== Felis catus ELOB, Elongin B ==

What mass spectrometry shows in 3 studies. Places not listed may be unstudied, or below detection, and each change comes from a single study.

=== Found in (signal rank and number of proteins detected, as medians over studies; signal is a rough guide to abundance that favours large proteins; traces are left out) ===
skeletal muscle	#480 of 2100 (1 study)
renal cortex	#970 of 2600 (1 study)
renal medulla	#950 of 2400 (1 study)
oocytes	#1100 of 3200 (1 study)
connective tissue	#1100 of 1800 (1 study)